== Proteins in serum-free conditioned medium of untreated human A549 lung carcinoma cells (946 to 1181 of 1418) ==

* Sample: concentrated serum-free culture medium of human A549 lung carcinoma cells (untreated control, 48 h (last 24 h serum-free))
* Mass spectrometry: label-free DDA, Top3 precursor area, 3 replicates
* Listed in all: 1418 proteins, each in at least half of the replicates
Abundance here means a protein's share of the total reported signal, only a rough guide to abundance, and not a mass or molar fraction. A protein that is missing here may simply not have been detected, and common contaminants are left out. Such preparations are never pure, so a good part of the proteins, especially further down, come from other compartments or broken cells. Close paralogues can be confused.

gene	protein name	amount (ppm)	detected in	annotated in
RBMX	RNA-binding motif protein, X chromosome	26	3/3	nucleus
GLO1	Lactoylglutathione lyase	26	3/3	
VAPA	Vesicle-associated membrane protein-associated protein A	26	3/3	endoplasmic reticulum and cell membrane
WDR5	WD repeat-containing protein 5	26	3/3	nucleus
EIF4G1	Eukaryotic translation initiation factor 4 gamma 1	26	3/3	cytoplasm and nucleus
EIF1AX	Eukaryotic translation initiation factor 1A, X-chromosomal	26	3/3	cytoplasm
EHD4	EH domain-containing protein 4	26	3/3	early endosome membrane and recycling endosome membrane
IPO5	Importin-5	26	3/3	cytoplasm and nucleus
RPL26	Large ribosomal subunit protein uL24	26	3/3	cytoplasm
SHTN1	Shootin-1	26	3/3	perikaryon and cell projection
PSMD9	26S proteasome non-ATPase regulatory subunit 9	25	3/3	
SART1	U4/U6.U5 tri-snRNP-associated protein 1	25	3/3	nucleus
GORASP2	Golgi reassembly-stacking protein 2	25	3/3	Golgi and endoplasmic reticulum
CCN3	CCN family member 3	25	3/3	secreted and cytoplasm
CRK	Adapter molecule crk	25	3/3	cytoplasm and cell membrane
UBE2M	NEDD8-conjugating enzyme Ubc12	25	3/3	
PDXK	Pyridoxal kinase	25	3/3	cytoplasm and cytosol
TMOD3	Tropomodulin-3	25	3/3	cytoplasm and cytoskeleton
CKAP4	Cytoskeleton-associated protein 4	25	3/3	endoplasmic reticulum and cell membrane
ATL3	Atlastin-3	25	3/3	endoplasmic reticulum
SNX2	Sorting nexin-2	25	3/3	early endosome membrane and cell projection
EIF3F	Eukaryotic translation initiation factor 3 subunit F	25	3/3	cytoplasm
BLVRA	Biliverdin reductase A	24	3/3	cytoplasm and cytosol
STMN1	Stathmin	24	3/3	cytoplasm and cytoskeleton
SMS	Spermine synthase	24	3/3	
SPAG9	C-Jun-amino-terminal kinase-interacting protein 4	24	3/3	cytoplasm and perinuclear region
PGRMC1	Membrane-associated progesterone receptor component 1	24	3/3	microsome membrane and smooth endoplasmic reticulum membrane
RPL18A	Large ribosomal subunit protein eL20	24	3/3	cytoplasm
MYG1	MYG1 exonuclease	24	3/3	nucleus and nucleoplasm
MAPRE1	Microtubule-associated protein RP/EB family member 1	24	3/3	cytoplasm and cytoskeleton
SH3BGRL3	SH3 domain-binding glutamic acid-rich-like protein 3	24	3/3	cytoplasm and cytosol
RPL13AP3	Putative ribosomal protein uL13-like	24	3/3	
SEPHS1	Selenide, water dikinase 1	23	3/3	cell membrane and nucleus
MARCKSL1	MARCKS-related protein	23	2/3	cytoplasm and cytoskeleton
PURA	Transcriptional activator protein Pur-alpha	23	3/3	nucleus
RTCB	RNA-splicing ligase RtcB homolog	23	3/3	nucleus and cytoplasm
RPS14	Small ribosomal subunit protein uS11	23	3/3	cytoplasm and nucleus
PHPT1	14 kDa phosphohistidine phosphatase	23	3/3	cytoplasm
PGM2	Phosphopentomutase	23	3/3	cytoplasm and cytosol
SRP68	Signal recognition particle subunit SRP68	23	3/3	cytoplasm and nucleus
HINT1	Adenosine 5'-monophosphoramidase HINT1	23	3/3	cytoplasm and nucleus
CPPED1	Serine/threonine-protein phosphatase CPPED1	23	3/3	cytoplasm
RAB7A	Ras-related protein Rab-7a	23	3/3	cytoplasmic vesicle and phagosome membrane
VARS1	Valine--tRNA ligase	23	3/3	
S100A4	Protein S100-A4	23	3/3	secreted and nucleus
HPGD	15-hydroxyprostaglandin dehydrogenase [NAD(+)]	23	3/3	cytoplasm
PPP1CC	Serine/threonine-protein phosphatase PP1-gamma catalytic subunit	23	3/3	cytoplasm and nucleus
TAF15	TATA-binding protein-associated factor 2N	22	3/3	nucleus and cytoplasm
EIF3J	Eukaryotic translation initiation factor 3 subunit J	22	3/3	cytoplasm
RPL23A	Large ribosomal subunit protein uL23	22	3/3	cytoplasm and nucleus
PPP2CA	Serine/threonine-protein phosphatase 2A catalytic subunit alpha isoform	22	3/3	cytoplasm and nucleus
PBDC1	Protein PBDC1	22	3/3	
EIF4E	Eukaryotic translation initiation factor 4E	22	3/3	cytoplasm and p-body
UBE2Z	Ubiquitin-conjugating enzyme E2 Z	22	3/3	cytoplasm and nucleus
RBM27	RNA-binding protein 27	22	3/3	cytoplasm and nucleus
CPE	Carboxypeptidase E	22	3/3	cytoplasmic vesicle and secretory vesicle
EIF5B	Eukaryotic translation initiation factor 5B	22	3/3	cytoplasm
MISP	Mitotic interactor and substrate of PLK1	22	3/3	cell junction and focal adhesion
FAU	Ubiquitin-like FUBI-ribosomal protein eS30 fusion protein	21	3/3	cytoplasm and nucleus
MTDH	Protein LYRIC	21	3/3	endoplasmic reticulum and nucleus
HSD17B10	3-hydroxyacyl-CoA dehydrogenase type-2	21	3/3	mitochondrion
NCBP1	Nuclear cap-binding protein subunit 1	21	3/3	nucleus and cytoplasm
GFPT1	Glutamine--fructose-6-phosphate aminotransferase [isomerizing] 1	21	3/3	
LACTB2	Endoribonuclease LACTB2	21	3/3	mitochondrion
NADSYN1	Glutamine-dependent NAD(+) synthetase	21	3/3	
RPL30	Large ribosomal subunit protein eL30	21	3/3	cytoplasm
SEMA3B	Semaphorin-3B	20	3/3	secreted and endoplasmic reticulum
UNC45A	Protein unc-45 homolog A	20	3/3	cytoplasm and perinuclear region
EPB41L2	Band 4.1-like protein 2	20	3/3	cytoplasm and cytoskeleton
MTREX	Exosome RNA helicase MTR4	20	3/3	nucleus and nucleoplasm
CPA4	Carboxypeptidase A4	20	3/3	secreted
EIF3D	Eukaryotic translation initiation factor 3 subunit D	20	3/3	cytoplasm
XRCC1	DNA repair protein XRCC1	20	3/3	nucleus and chromosome
RPL27	Large ribosomal subunit protein eL27	20	3/3	cytoplasm and cytosol
PPP4R2	Serine/threonine-protein phosphatase 4 regulatory subunit 2	20	3/3	cytoplasm and cytoskeleton
CSTF1	Cleavage stimulation factor subunit 1	20	3/3	nucleus
ATP6AP1	V-type proton ATPase subunit S1	20	3/3	endoplasmic reticulum and cytoplasmic vesicle
PGP	Glycerol-3-phosphate phosphatase	19	3/3	
GART	Trifunctional purine biosynthetic protein adenosine-3	19	3/3	
TBCA	Tubulin-specific chaperone A	19	3/3	cytoplasm and cytoskeleton
HNRNPM	Heterogeneous nuclear ribonucleoprotein M	19	3/3	nucleus and nucleolus
ALYREF	THO complex subunit 4	19	3/3	nucleus and cytoplasm
IARS2	Isoleucine--tRNA ligase, mitochondrial	19	3/3	mitochondrion
RPS28	Small ribosomal subunit protein eS28	19	3/3	cytoplasm and cytosol
ABCE1	ATP-binding cassette sub-family E member 1	19	3/3	cytoplasm and mitochondrion
RPL27A	Large ribosomal subunit protein uL15	19	3/3	cytoplasm
ATXN2L	Ataxin-2-like protein	19	3/3	membrane and cytoplasm
PITPNB	Phosphatidylinositol transfer protein beta isoform	18	3/3	Golgi and endoplasmic reticulum
TNS3	Tensin-3	18	3/3	cell junction and focal adhesion
U2AF1	Splicing factor U2AF 35 kDa subunit	18	3/3	nucleus
CIAO1	Probable cytosolic iron-sulfur protein assembly protein CIAO1	18	3/3	cytoplasm
PPP1CA	Serine/threonine-protein phosphatase PP1-alpha catalytic subunit	18	3/3	cytoplasm and nucleus
CD2AP	CD2-associated protein	18	3/3	cytoplasm and cytoskeleton
EHD2	EH domain-containing protein 2	18	3/3	cell membrane and membrane
MYDGF	Myeloid-derived growth factor	18	3/3	secreted and endoplasmic reticulum
ZPR1	Zinc finger protein ZPR1	18	3/3	nucleus and nucleolus
KPNA4	Importin subunit alpha-3	18	3/3	cytoplasm and nucleus
SUPT5H	Transcription elongation factor SPT5	18	3/3	nucleus
TPD52L1	Tumor protein D53	17	2/3	
CLIC1	Chloride intracellular channel protein 1	17	3/3	nucleus and cytoplasm
EFL1	Elongation factor-like GTPase 1	17	3/3	
PSMD5	26S proteasome non-ATPase regulatory subunit 5	17	3/3	
CAT	Catalase	17	3/3	peroxisome
FEN1	Flap endonuclease 1	17	3/3	nucleus and nucleolus
POLR1G	DNA-directed RNA polymerase I subunit RPA34	17	3/3	nucleus and nucleolus
RPS13	Small ribosomal subunit protein uS15	17	3/3	cytoplasm and nucleus
BAX	Apoptosis regulator BAX	17	2/3	mitochondrion and cytoplasm
SNX3	Sorting nexin-3	17	3/3	early endosome and cytoplasmic vesicle
CARHSP1	Calcium-regulated heat-stable protein 1	17	3/3	cytoplasm and p-body
RBM8A	RNA-binding protein 8A	17	3/3	nucleus and cytoplasm
DDX5	Probable ATP-dependent RNA helicase DDX5	17	3/3	nucleus and nucleolus
DNAJB1	DnaJ homolog subfamily B member 1	16	3/3	cytoplasm and nucleus
NAE1	NEDD8-activating enzyme E1 regulatory subunit	16	3/3	cell membrane
PREPL	Prolyl endopeptidase-like	16	3/3	cytoplasm and cytosol
PSME2	Proteasome activator complex subunit 2	16	3/3	
STOML2	Stomatin-like protein 2, mitochondrial	16	3/3	cell membrane and mitochondrion
STAT3	Signal transducer and activator of transcription 3	16	3/3	cytoplasm and nucleus
DYNLL2	Dynein light chain 2, cytoplasmic	16	3/3	cytoplasm and cytoskeleton
TUBB2A	Tubulin beta-2A chain	16	3/3	cytoplasm and cytoskeleton
TRIM25	E3 ubiquitin/ISG15 ligase TRIM25	16	3/3	cytoplasm and stress granule
PAWR	PRKC apoptosis WT1 regulator protein	16	3/3	cytoplasm and nucleus
RPL17	Large ribosomal subunit protein uL22	16	2/3	cytoplasm
ME2	NAD-dependent malic enzyme, mitochondrial	16	3/3	mitochondrion
AK1	Adenylate kinase isoenzyme 1	16	3/3	cytoplasm
RPS27	Small ribosomal subunit protein eS27	16	3/3	cytoplasm and nucleus
PPIF	Peptidyl-prolyl cis-trans isomerase F, mitochondrial	16	3/3	mitochondrion
POLR1C	DNA-directed RNA polymerases I and III subunit RPAC1	15	3/3	nucleus and nucleolus
PSME1	Proteasome activator complex subunit 1	15	3/3	
PSPH	Phosphoserine phosphatase	15	3/3	cytoplasm and cytosol
DDX42	ATP-dependent RNA helicase DDX42	15	3/3	cytoplasm and nucleus
GPRC5A	Retinoic acid-induced protein 3	15	3/3	cell membrane and cytoplasmic vesicle membrane
PPIE	Peptidyl-prolyl cis-trans isomerase E	15	3/3	nucleus
PRDX5	Peroxiredoxin-5, mitochondrial	15	3/3	mitochondrion and cytoplasm
ECH1	Delta(3,5)-Delta(2,4)-dienoyl-CoA isomerase, mitochondrial	15	3/3	mitochondrion and peroxisome
EPS8L2	Epidermal growth factor receptor kinase substrate 8-like protein 2	15	3/3	cytoplasm and cell projection
ETFB	Electron transfer flavoprotein subunit beta	14	3/3	mitochondrion
DYNC1LI1	Cytoplasmic dynein 1 light intermediate chain 1	14	3/3	cytoplasm and chromosome
HIBADH	3-hydroxyisobutyrate dehydrogenase, mitochondrial	14	3/3	mitochondrion
PLAT	Tissue-type plasminogen activator	14	3/3	secreted and extracellular space
THRAP3	Thyroid hormone receptor-associated protein 3	14	3/3	nucleus and nucleoplasm
VPS4B	Vacuolar protein sorting-associated protein 4B	14	2/3	late endosome membrane
MATR3	Matrin-3	14	3/3	nucleus
PPP1R12A	Protein phosphatase 1 regulatory subunit 12A	14	2/3	cytoplasm and cytoskeleton
AK2	Adenylate kinase 2, mitochondrial	14	3/3	mitochondrion
TUFM	Elongation factor Tu, mitochondrial	14	3/3	mitochondrion
YTHDF2	YTH domain-containing family protein 2	14	2/3	cytoplasm and cytosol
DDX19B	ATP-dependent RNA helicase DDX19B	14	3/3	cytoplasm and nucleus
LRPPRC	Leucine-rich PPR motif-containing protein, mitochondrial	14	3/3	mitochondrion and nucleus
SRM	Spermidine synthase	14	3/3	
PMM2	Phosphomannomutase 2	14	3/3	cytoplasm
RBM12	RNA-binding protein 12	13	3/3	nucleus
CPLX2	Complexin-2	13	3/3	cytoplasm and cytosol
SCARB2	Lysosome membrane protein 2	13	3/3	lysosome
CRIP2	Cysteine-rich protein 2	13	3/3	
SERPINH1	Serpin H1	13	3/3	endoplasmic reticulum
HDGFL2	Hepatoma-derived growth factor-related protein 2	13	3/3	nucleus and cytoplasm
EIF1AD	Probable RNA-binding protein EIF1AD	13	3/3	nucleus
NDUFV1	NADH dehydrogenase [ubiquinone] flavoprotein 1, mitochondrial	13	3/3	mitochondrion
IGF2BP1	Insulin-like growth factor 2 mRNA-binding protein 1	13	3/3	nucleus and cytoplasm
RPS23	Small ribosomal subunit protein uS12	13	3/3	cytoplasm and cytosol
PDAP1	28 kDa heat- and acid-stable phosphoprotein	13	3/3	
NSF	Vesicle-fusing ATPase	13	3/3	cytoplasm
ZNF428	Zinc finger protein 428	13	3/3	
RAB2A	Ras-related protein Rab-2A	13	3/3	endoplasmic reticulum and melanosome
SSBP1	Single-stranded DNA-binding protein, mitochondrial	13	3/3	mitochondrion
NUP98	Nuclear pore complex protein Nup98-Nup96	13	3/3	nucleus and nuclear pore complex
DRG1	Developmentally-regulated GTP-binding protein 1	13	3/3	nucleus and cytoplasm
SUMF2	Inactive C-alpha-formylglycine-generating enzyme 2	13	3/3	endoplasmic reticulum
SH3BGRL	Adapter SH3BGRL	12	3/3	cytoplasm and cytosol
TACC1	Transforming acidic coiled-coil-containing protein 1	12	3/3	cytoplasm and nucleus
CAVIN1	Caveolae-associated protein 1	12	3/3	membrane and caveola
CCDC9	Coiled-coil domain-containing protein 9	12	3/3	
RNF213	E3 ubiquitin-protein ligase RNF213	12	3/3	cytoplasm and cytosol
GTF2I	General transcription factor II-I	12	3/3	cytoplasm and nucleus
SLC2A1	Solute carrier family 2, facilitated glucose transporter member 1	12	3/3	cell membrane and melanosome
CEMIP2	Cell surface hyaluronidase CEMIP2	12	2/3	cell membrane
APOL2	Apolipoprotein L2	12	3/3	cytoplasm
CAVIN2	Caveolae-associated protein 2	12	3/3	cytoplasm and cytosol
DNM1	Dynamin-1	12	3/3	cell membrane and membrane
RBM4B	RNA-binding protein 4B	12	3/3	nucleus and nucleolus
SETD7	Histone-lysine N-methyltransferase SETD7	12	3/3	nucleus and chromosome
MACROH2A1	Core histone macro-H2A.1	11	3/3	nucleus and chromosome
TARDBP	TAR DNA-binding protein 43	11	2/3	nucleus and cytoplasm
ATP2A2	Sarcoplasmic/endoplasmic reticulum calcium ATPase 2	11	3/3	endoplasmic reticulum and sarcoplasmic reticulum membrane
CD47	Leukocyte surface antigen CD47	11	3/3	cell membrane
ZRANB2	Zinc finger Ran-binding domain-containing protein 2	11	3/3	nucleus
TAP1	Antigen peptide transporter 1	11	3/3	endoplasmic reticulum
PPT1	Palmitoyl-protein thioesterase 1	11	3/3	lysosome and secreted
ERP29	Endoplasmic reticulum resident protein 29	11	3/3	endoplasmic reticulum and melanosome
H1-5	Histone H1.5	11	3/3	nucleus and chromosome
ARL8B	ADP-ribosylation factor-like protein 8B	11	3/3	late endosome membrane and lysosome
TRIR	Telomerase RNA component interacting RNase	11	3/3	
MYO1B	Unconventional myosin-Ib	11	3/3	
RANBP1	Ran-specific GTPase-activating protein	11	3/3	
THUMPD1	THUMP domain-containing protein 1	11	3/3	
PRKAR2A	cAMP-dependent protein kinase type II-alpha regulatory subunit	11	3/3	cytoplasm and cell membrane
SRP9	Signal recognition particle 9 kDa protein	11	3/3	cytoplasm
RPL32	Large ribosomal subunit protein eL32	11	3/3	cytoplasm
GCSH	Glycine cleavage system H protein, mitochondrial	11	3/3	mitochondrion
TWF1	Twinfilin-1	10	3/3	cytoplasm and cytoskeleton
PAFAH1B3	Platelet-activating factor acetylhydrolase IB subunit alpha1	10	3/3	cytoplasm
NUFIP2	FMR1-interacting protein NUFIP2	10	3/3	nucleus and cytoplasm
C11orf54	Ester hydrolase C11orf54	10	3/3	nucleus and cytoplasm
AP2A2	AP-2 complex subunit alpha-2	10	3/3	cell membrane and membrane
EHD1	EH domain-containing protein 1	10	3/3	recycling endosome membrane and early endosome membrane
LSM14A	Protein LSM14 homolog A	10	2/3	cytoplasm and p-body
UBE2L3	Ubiquitin-conjugating enzyme E2 L3	9.9	3/3	nucleus and cytoplasm
EIF3G	Eukaryotic translation initiation factor 3 subunit G	9.8	3/3	cytoplasm and nucleus
HGS	Hepatocyte growth factor-regulated tyrosine kinase substrate	9.8	3/3	cytoplasm and early endosome membrane
GET3	ATPase GET3	9.8	3/3	cytoplasm and endoplasmic reticulum
CCDC6	Coiled-coil domain-containing protein 6	9.8	3/3	cytoplasm and cytoskeleton
TIAL1	Nucleolysin TIAR	9.7	3/3	nucleus and cytoplasm
LMO7	LIM domain only protein 7	9.6	3/3	
GRWD1	Glutamate-rich WD repeat-containing protein 1	9.5	3/3	nucleus and nucleolus
ERLIN2	Erlin-2	9.5	3/3	endoplasmic reticulum
NLE1	Notchless protein homolog 1	9.5	3/3	nucleus and nucleolus
PGLS	6-phosphogluconolactonase	9.5	3/3	cytoplasm
M6PR	Cation-dependent mannose-6-phosphate receptor	9.4	3/3	lysosome
ECPAS	Proteasome adapter and scaffold protein ECM29	9.4	3/3	endoplasmic reticulum and endosome
PRPS2	Ribose-phosphate pyrophosphokinase 2	9.4	3/3	
LRRC47	Leucine-rich repeat-containing protein 47	9.4	3/3	
SUMO1	Small ubiquitin-related modifier 1	9.3	3/3	nucleus and cytoplasm
DHFR	Dihydrofolate reductase	9.3	2/3	mitochondrion and cytoplasm
PHB2	Prohibitin-2	9.3	3/3	mitochondrion and cytoplasm
PON2	Serum paraoxonase/arylesterase 2	9.2	3/3	membrane
SRSF9	Serine/arginine-rich splicing factor 9	9.1	3/3	nucleus
SRP54	Signal recognition particle subunit SRP54	9.1	3/3	nucleus and cytoplasm
GLB1	Beta-galactosidase	9	3/3	lysosome and cytoplasm
ACADVL	Very long-chain specific acyl-CoA dehydrogenase, mitochondrial	9	3/3	mitochondrion
CYFIP2	Cytoplasmic FMR1-interacting protein 2	9	3/3	cytoplasm and nucleus
ZC3HAV1	Zinc finger CCCH-type antiviral protein 1	8.9	3/3	cytoplasm and nucleus
RPS21	Small ribosomal subunit protein eS21	8.8	3/3	cytoplasm and cytosol
ANXA4	Annexin A4	8.8	3/3	zymogen granule membrane
PPM1A	Protein phosphatase 1A	8.8	3/3	nucleus and cytoplasm
SUGT1	Protein SGT1 homolog	8.7	3/3	cytoplasm and nucleus
JPT2	Jupiter microtubule associated homolog 2	8.7	3/3	cytoplasm and nucleus